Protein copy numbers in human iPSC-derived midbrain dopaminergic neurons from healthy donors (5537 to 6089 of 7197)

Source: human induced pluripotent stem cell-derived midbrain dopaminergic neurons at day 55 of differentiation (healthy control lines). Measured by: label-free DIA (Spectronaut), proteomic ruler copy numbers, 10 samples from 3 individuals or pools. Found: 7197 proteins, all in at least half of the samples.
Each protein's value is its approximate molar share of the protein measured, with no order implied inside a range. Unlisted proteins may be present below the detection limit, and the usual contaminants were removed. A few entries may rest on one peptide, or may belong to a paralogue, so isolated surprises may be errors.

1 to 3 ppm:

| Gene | Accession |
| --- | --- |
| ABCD1 | P33897 |
| ABLIM2 | Q6H8Q1 |
| ABRAXAS1 | Q6UWZ7 |
| ACAD10 | Q6JQN1 |
| ACAP2 | Q15057 |
| ACOX3 | O15254 |
| ACP6 | Q9NPH0 |
| ADARB1 | P78563 |
| ADGRL1 | O94910 |
| AFG2B | Q9BVQ7 |
| AGFG2 | O95081 |
| AGTPBP1 | Q9UPW5 |
| AHDC1 | Q5TGY3 |
| AHNAK | Q09666 |
| AKAP10 | O43572 |
| ALS2 | Q96Q42 |
| ANKLE2 | Q86XL3 |
| ANKRD17 | O75179 |
| ANKRD50 | Q9ULJ7 |
| ANXA3 | P12429 |
| AP4M1 | O00189 |
| APAF1 | O14727 |
| APBA2 | Q99767 |
| ARFGEF3 | Q5TH69 |
| ARHGAP33 | O14559 |
| ARHGAP5 | Q13017 |
| ARHGEF1 | Q92888 |
| ARHGEF11 | O15085 |
| ARHGEF9 | O43307 |
| ARID3B | Q8IVW6 |
| ARRDC1 | Q8N5I2 |
| ARSD | P51689 |
| ASAP1 | Q9ULH1 |
| ASAP2 | O43150 |
| ASAP3 | Q8TDY4 |
| ASCC2 | Q9H1I8 |
| ATF7IP | Q6VMQ6 |
| ATP1A2 | P50993 |
| ATP2B3 | Q16720 |
| ATP2C1 | P98194 |
| ATRN | O75882 |
| AURKB | Q96GD4 |
| AVEN | Q9NQS1 |
| B4GALNT1 | Q00973 |
| BAG3 | O95817 |
| BANP | Q8N9N5 |
| BBS4 | Q96RK4 |
| BICD1 | Q96G01 |
| BMP7 | P18075 |
| BRAT1 | Q6PJG6 |
| BRD1 | O95696 |
| BRD8 | Q9H0E9 |
| BRD9 | Q9H8M2 |
| BRWD3 | Q6RI45 |
| C19orf47 | Q8N9M1 |
| CALCOCO1 | Q9P1Z2 |
| CAMK1 | Q14012 |
| CAMKK2 | Q96RR4 |
| CAMSAP2 | Q08AD1 |
| CC2D1B | Q5T0F9 |
| CCDC174 | Q6PII3 |
| CCDC85C | A6NKD9 |
| CCDC88A | Q3V6T2 |
| CCM2 | Q9BSQ5 |
| CCNL1 | Q9UK58 |
| CCNT1 | O60563 |
| CD2AP | Q9Y5K6 |
| CDH6 | P55285 |
| CDK17 | Q00537 |
| CDK8 | P49336 |
| CDR2L | Q86X02 |
| CDS1 | Q92903 |
| CELSR2 | Q9HCU4 |
| CENPB | P07199 |
| CENPC | Q03188 |
| CES2 | O00748 |
| CHD2 | O14647 |
| CHL1 | O00533 |
| CHM | P24386 |
| CHPF | Q8IZ52 |
| CHST10 | O43529 |
| CHST12 | Q9NRB3 |
| CIP2A | Q8TCG1 |
| CLASRP | Q8N2M8 |
| CLSTN1 | O94985 |
| CLSTN3 | Q9BQT9 |
| CLUH | O75153 |
| CMPK2 | Q5EBM0 |
| CNOT4 | O95628 |
| CNOT6 | Q9ULM6 |
| CNOT6L | Q96LI5 |
| CNTNAP2 | Q9UHC6 |
| COL1A1 | P02452 |
| COL3A1 | P02461 |
| CPEB4 | Q17RY0 |
| CRLF3 | Q8IUI8 |
| CRNKL1 | Q9BZJ0 |
| CRPPA | A4D126 |
| CRTC3 | Q6UUV7 |
| CTBS | Q01459 |
| CUL7 | Q14999 |
| CYB5R4 | Q7L1T6 |
| CYTH1 | Q15438 |
| DCAF1 | Q9Y4B6 |
| DCC | P43146 |
| DCHS2 | Q6V1P9 |
| DCP2 | Q8IU60 |
| DCUN1D2 | Q6PH85 |
| DDX10 | Q13206 |
| DDX28 | Q9NUL7 |
| DDX59 | Q5T1V6 |
| DENND11 | A4D1U4 |
| DENND2A | Q9ULE3 |
| DENND5A | Q6IQ26 |
| DGKA | P23743 |
| DGKB | Q9Y6T7 |
| DHODH | Q02127 |
| DHX29 | Q7Z478 |
| DHX35 | Q9H5Z1 |
| DHX8 | Q14562 |
| DIAPH1 | O60610 |
| DLG5 | Q8TDM6 |
| DLL3 | Q9NYJ7 |
| DMWD | Q09019 |
| DMXL2 | Q8TDJ6 |
| DNAJB14 | Q8TBM8 |
| DNAJC2 | Q99543 |
| DNTTIP2 | Q5QJE6 |
| DPY19L1 | Q2PZI1 |
| DSN1 | Q9H410 |
| DUS3L | Q96G46 |
| DYNC2I2 | Q96EX3 |
| DYRK1B | Q9Y463 |
| EAF1 | Q96JC9 |
| ECE1 | P42892 |
| EFEMP1 | Q12805 |
| EFEMP2 | O95967 |
| EHBP1 | Q8NDI1 |
| EHMT1 | Q9H9B1 |
| EIF4ENIF1 | Q9NRA8 |
| ELAC1 | Q9H777 |
| ELMO1 | Q92556 |
| ENOSF1 | Q7L5Y1 |
| ENPP4 | Q9Y6X5 |
| EPHA2 | P29317 |
| EPHA5 | P54756 |
| ERAL1 | O75616 |
| ERCC2 | P18074 |
| ERF | P50548 |
| ERO1B | Q86YB8 |
| EXOC6 | Q8TAG9 |
| EXT2 | Q93063 |
| EYA3 | Q99504 |
| F13A1 | P00488 |
| FAAH | O00519 |
| FAM118A | Q9NWS6 |
| FAM120A | Q9NZB2 |
| FAM200C | Q8IZ13 |
| FAM91A1 | Q658Y4 |
| FASTKD2 | Q9NYY8 |
| FBXO30 | Q8TB52 |
| FCHSD2 | O94868 |
| FER | P16591 |
| FIG4 | Q92562 |
| FKBP15 | Q5T1M5 |
| FKRP | Q9H9S5 |
| FOXA2 | Q9Y261 |
| FOXP1 | Q9H334 |
| FOXP4 | Q8IVH2 |
| FREM2 | Q5SZK8 |
| FYCO1 | Q9BQS8 |
| GALNT11 | Q8NCW6 |
| GALNT7 | Q86SF2 |
| GBA2 | Q9HCG7 |
| GCC1 | Q96CN9 |
| GCFC2 | P16383 |
| GCK | P35557 |
| GINS3 | Q9BRX5 |
| GJA1 | P17302 |
| GLA | P06280 |
| GMEB2 | Q9UKD1 |
| GNL3L | Q9NVN8 |
| GPCPD1 | Q9NPB8 |
| GPRC5B | Q9NZH0 |
| GPT2 | Q8TD30 |
| GRAMD4 | Q6IC98 |
| GREM2 | Q9H772 |
| GRN | P28799 |
| GTF2E1 | P29083 |
| GTF2H2C | Q6P1K8 |
| GTF2H4 | Q92759 |
| GTF3C1 | Q12789 |
| GUCY1A2 | P33402 |
| GUF1 | Q8N442 |
| GXYLT1 | Q4G148 |
| HCN3 | Q9P1Z3 |
| HDAC5 | Q9UQL6 |
| HERC2 | O95714 |
| HGSNAT | Q68CP4 |
| HIC2 | Q96JB3 |
| HLTF | Q14527 |
| HMG20B | Q9P0W2 |
| HOMEZ | Q8IX15 |
| HPS6 | Q86YV9 |
| HS6ST1 | O60243 |
| HTT | P42858 |
| IFT122 | Q9HBG6 |
| IFT57 | Q9NWB7 |
| IFT88 | Q13099 |
| IKBKB | O14920 |
| INPPL1 | O15357 |
| INSM1 | Q01101 |
| INTS10 | Q9NVR2 |
| INTS11 | Q5TA45 |
| INTS12 | Q96CB8 |
| INTS7 | Q9NVH2 |
| INTS9 | Q9NV88 |
| ISG20L2 | Q9H9L3 |
| ITGA3 | P26006 |
| ITGA5 | P08648 |
| ITGB5 | P18084 |
| JAKMIP2 | Q96AA8 |
| JMJD4 | Q9H9V9 |
| KBTBD4 | Q9NVX7 |
| KDM3A | Q9Y4C1 |
| KDM8 | Q8N371 |
| KHDC4 | Q7Z7F0 |
| KHNYN | O15037 |
| KIAA0319L | Q8IZA0 |
| KIF4A | O95239 |
| KLHL18 | O94889 |
| KLHL22 | Q53GT1 |
| KMT5C | Q86Y97 |
| KPTN | Q9Y664 |
| L1RE1 | Q9UN81 |
| LAMB2 | P55268 |
| LARP6 | Q9BRS8 |
| LENG8 | Q96PV6 |
| LMBRD2 | Q68DH5 |
| LMF1 | Q96S06 |
| LONRF2 | Q1L5Z9 |
| LPL | P06858 |
| LRCH3 | Q96II8 |
| LRCH4 | O75427 |
| LRFN3 | Q9BTN0 |
| LRRC14 | Q15048 |
| LRRTM2 | O43300 |
| LSM11 | P83369 |
| MACO1 | Q8N5G2 |
| MAGEL2 | Q9UJ55 |
| MAN1A2 | O60476 |
| MAP3K2 | Q9Y2U5 |
| MAPK8IP1 | Q9UQF2 |
| MARK4 | Q96L34 |
| MARS2 | Q96GW9 |
| MAST2 | Q6P0Q8 |
| MBTD1 | Q05BQ5 |
| MCF2L | O15068 |
| MCM5 | P33992 |
| MCOLN1 | Q9GZU1 |
| MDC1 | Q14676 |
| MED1 | Q15648 |
| MED16 | Q9Y2X0 |
| MED23 | Q9ULK4 |
| MEF2D | Q14814 |
| MEGF9 | Q9H1U4 |
| MEX3D | Q86XN8 |
| MIA3 | Q5JRA6 |
| MICAL3 | Q7RTP6 |
| MIOS | Q9NXC5 |
| MIPEP | Q99797 |
| MKI67 | P46013 |
| MKLN1 | Q9UL63 |
| MLH1 | P40692 |
| MORC3 | Q14149 |
| MPHOSPH10 | O00566 |
| MPND | Q8N594 |
| MPP3 | Q13368 |
| MRC2 | Q9UBG0 |
| MRTFA | Q969V6 |
| MSANTD2 | Q6P1R3 |
| MSANTD3 | Q96H12 |
| MSL2 | Q9HCI7 |
| MTFMT | Q96DP5 |
| MTMR14 | Q8NCE2 |
| MTMR3 | Q13615 |
| MTMR7 | Q9Y216 |
| MTOR | P42345 |
| MVP | Q14764 |
| NADSYN1 | Q6IA69 |
| NAV1 | Q8NEY1 |
| NBAS | A2RRP1 |
| NBEA | Q8NFP9 |
| NCAPH | Q15003 |
| NEPRO | Q6NW34 |
| NEU3 | Q9UQ49 |
| NF2 | P35240 |
| NFKBIE | O00221 |
| NKAPD1 | Q6ZUT1 |
| NOCT | Q9UK39 |
| NOL10 | Q9BSC4 |
| NPRL3 | Q12980 |
| NRXN1 | Q9ULB1 |
| NRXN2 | Q9P2S2 |
| NSD2 | O96028 |
| NSD3 | Q9BZ95 |
| NSRP1 | Q9H0G5 |
| NTAQ1 | Q96HA8 |
| NUP188 | Q5SRE5 |
| NVL | O15381 |
| OGFOD1 | Q8N543 |
| OLFM2 | O95897 |
| ORC3 | Q9UBD5 |
| OSBPL11 | Q9BXB4 |
| OSBPL6 | Q9BZF3 |
| OSBPL9 | Q96SU4 |
| PACSIN3 | Q9UKS6 |
| PALM2AKAP2 | Q9Y2D5 |
| PAN2 | Q504Q3 |
| PARD6A | Q9NPB6 |
| PARG | Q86W56 |
| PARP2 | Q9UGN5 |
| PCDHA4 | Q9UN74 |
| PCDHGB7 | Q9Y5F8 |
| PCSK2 | P16519 |
| PDCD7 | Q8N8D1 |
| PDE10A | Q9Y233 |
| PDZD8 | Q8NEN9 |
| PEX1 | O43933 |
| PGBD5 | Q8N414 |
| PGM5 | Q15124 |
| PHACTR1 | Q9C0D0 |
| PHACTR3 | Q96KR7 |
| PIK3R4 | Q99570 |
| PKNOX2 | Q96KN3 |
| PLCB1 | Q9NQ66 |
| PLCB4 | Q15147 |
| PLEKHH3 | Q7Z736 |
| PLEKHO2 | Q8TD55 |
| PLXNA3 | P51805 |
| PNMA8A | Q86V59 |
| POGK | Q9P215 |
| POLA2 | Q14181 |
| POLG | P54098 |
| POLR3E | Q9NVU0 |
| POM121 | Q96HA1 |
| PPP1R10 | Q96QC0 |
| PPP1R12C | Q9BZL4 |
| PPP4R3B | Q5MIZ7 |
| PPTC7 | Q8NI37 |
| PRKCD | Q05655 |
| PRKCG | P05129 |
| PRMT7 | Q9NVM4 |
| PRORP | O15091 |
| PSD2 | Q9BQI7 |
| PTGIS | Q16647 |
| PTPN12 | Q05209 |
| PTPRF | P10586 |
| PTPRK | Q15262 |
| PUSL1 | Q8N0Z8 |
| PWWP3A | Q2TAK8 |
| PXYLP1 | Q8TE99 |
| R3HDM2 | Q9Y2K5 |
| RABEP2 | Q9H5N1 |
| RABGAP1L | Q5R372 |
| RACGAP1 | Q9H0H5 |
| RADX | Q6NSI4 |
| RAI1 | Q7Z5J4 |
| RALGAPA1 | Q6GYQ0 |
| RALGPS1 | Q5JS13 |
| RANBP10 | Q6VN20 |
| RASA2 | Q15283 |
| RASSF5 | Q8WWW0 |
| RBBP6 | Q7Z6E9 |
| RBM28 | Q9NW13 |
| RBM33 | Q96EV2 |
| RBM6 | P78332 |
| RELCH | Q9P260 |
| RFC1 | P35251 |
| RFTN2 | Q52LD8 |
| RFX4 | Q33E94 |
| RFX5 | P48382 |
| RGS7 | P49802 |
| RHBDD3 | Q9Y3P4 |
| RNF123 | Q5XPI4 |
| RNF220 | Q5VTB9 |
| RNF31 | Q96EP0 |
| RNF34 | Q969K3 |
| RNGTT | O60942 |
| RNPC3 | Q96LT9 |
| ROBO1 | Q9Y6N7 |
| RPF1 | Q9H9Y2 |
| RPS6KA1 | Q15418 |
| RPS6KA5 | O75582 |
| RPUSD2 | Q8IZ73 |
| RTF2 | Q9BY42 |
| RTN4RL2 | Q86UN3 |
| RUNDC3B | Q96NL0 |
| RXRA | P19793 |
| SALL2 | Q9Y467 |
| SALL3 | Q9BXA9 |
| SARDH | Q9UL12 |
| SBK1 | Q52WX2 |
| SCAMP2 | O15127 |
| SCARF2 | Q96GP6 |
| SDK2 | Q58EX2 |
| SELENON | Q9NZV5 |
| SEMA3C | Q99985 |
| SEMA4B | Q9NPR2 |
| SEPSECS | Q9HD40 |
| SESN2 | P58004 |
| SETDB1 | Q15047 |
| SFSWAP | Q12872 |
| SGPP1 | Q9BX95 |
| SGSM2 | O43147 |
| SH3KBP1 | Q96B97 |
| SHANK2 | Q9UPX8 |
| SHC2 | P98077 |
| SHF | Q7M4L6 |
| SIK3 | Q9Y2K2 |
| SIN3B | O75182 |
| SLAIN1 | Q8ND83 |
| SLC22A23 | A1A5C7 |
| SLC25A32 | Q9H2D1 |
| SLC35E2B | P0CK96 |
| SLC43A2 | Q8N370 |
| SLC4A7 | Q9Y6M7 |
| SLC5A6 | Q9Y289 |
| SLC6A1 | P30531 |
| SMC4 | Q9NTJ3 |
| SMG9 | Q9H0W8 |
| SMPD1 | P17405 |
| SNAP47 | Q5SQN1 |
| SNX16 | P57768 |
| SNX29 | Q8TEQ0 |
| SOAT1 | P35610 |
| SOWAHC | Q53LP3 |
| SOX11 | P35716 |
| SP3 | Q02447 |
| SPATA2L | Q8IUW3 |
| SPECC1L | Q69YQ0 |
| SPHK2 | Q9NRA0 |
| SPOCK1 | Q08629 |
| SQOR | Q9Y6N5 |
| SRBD1 | Q8N5C6 |
| SRFBP1 | Q8NEF9 |
| ST8SIA2 | Q92186 |
| STK11 | Q15831 |
| SUCO | Q9UBS9 |
| SUZ12 | Q15022 |
| SYNM | O15061 |
| SYT13 | Q7L8C5 |
| TAB2 | Q9NYJ8 |
| TADA3 | O75528 |
| TAF5 | Q15542 |
| TAF6 | P49848 |
| TAF6L | Q9Y6J9 |
| TAF8 | Q7Z7C8 |
| TANC2 | Q9HCD6 |
| TAP1 | Q03518 |
| TAPT1 | Q6NXT6 |
| TBC1D20 | Q96BZ9 |
| TBC1D22B | Q9NU19 |
| TBL3 | Q12788 |
| TCF12 | Q99081 |
| TCF7L2 | Q9NQB0 |
| TCP11L1 | Q9NUJ3 |
| TCTN3 | Q6NUS6 |
| TDRD3 | Q9H7E2 |
| TFDP1 | Q14186 |
| TGFBRAP1 | Q8WUH2 |
| THBS1 | P07996 |
| THBS3 | P49746 |
| TIGD1 | Q96MW7 |
| TJAP1 | Q5JTD0 |
| TJP1 | Q07157 |
| TLE4 | Q04727 |
| TLK2 | Q86UE8 |
| TLNRD1 | Q9H1K6 |
| TMEM120A | Q9BXJ8 |
| TMEM121B | Q9BXQ6 |
| TMEM143 | Q96AN5 |
| TMEM200A | Q86VY9 |
| TMEM94 | Q12767 |
| TMPPE | Q6ZT21 |
| TOM1L1 | O75674 |
| TOP2A | P11388 |
| TOR3A | Q9H497 |
| TOX4 | O94842 |
| TPGS2 | Q68CL5 |
| TPST1 | O60507 |
| TRAPPC11 | Q7Z392 |
| TRIM65 | Q6PJ69 |
| TRIM71 | Q2Q1W2 |
| TRIO | O75962 |
| TRMT10A | Q8TBZ6 |
| TRMT1L | Q7Z2T5 |
| TRMT61B | Q9BVS5 |
| TRMU | O75648 |
| TSR1 | Q2NL82 |
| TTC13 | Q8NBP0 |
| TTC21B | Q7Z4L5 |
| TTC4 | O95801 |
| TTC8 | Q8TAM2 |
| TTI1 | O43156 |
| TTPAL | Q9BTX7 |
| TXNIP | Q9H3M7 |
| UBE3C | Q15386 |
| UHRF2 | Q96PU4 |
| URB2 | Q14146 |
| URGCP | Q8TCY9 |
| USP13 | Q92995 |
| USP16 | Q9Y5T5 |
| USP19 | O94966 |
| USP8 | P40818 |
| UTP4 | Q969X6 |
| UTP6 | Q9NYH9 |
| UXS1 | Q8NBZ7 |
| VASN | Q6EMK4 |
| VCAN | P13611 |
| VGLL4 | Q14135 |
| VIRMA | Q69YN4 |
| VLDLR | P98155 |
| VPS13C | Q709C8 |
| WASHC2C | Q9Y4E1 |
| WDR20 | Q8TBZ3 |
| WDR36 | Q8NI36 |
| WDR46 | O15213 |
| WDR6 | Q9NNW5 |
| WDR89 | Q96FK6 |
| WIPF3 | A6NGB9 |
| WIZ | O95785 |
| WNK3 | Q9BYP7 |
| XRN1 | Q8IZH2 |
| ZBED1 | O96006 |
| ZBTB34 | Q8NCN2 |
| ZC3H13 | Q5T200 |
| ZDHHC13 | Q8IUH4 |
| ZDHHC18 | Q9NUE0 |
| ZFP91 | Q96JP5 |
| ZNF143 | P52747 |
| ZNF146 | Q15072 |
| ZNF185 | O15231 |
| ZNF280C | Q8ND82 |
| ZNF414 | Q96IQ9 |
| ZNF446 | Q9NWS9 |
| ZNF462 | Q96JM2 |
| ZNF501 | Q96CX3 |
| ZNF609 | O15014 |
| ZNF629 | Q9UEG4 |
| ZNF668 | Q96K58 |
| ZNF74 | Q16587 |
| ZNF771 | Q7L3S4 |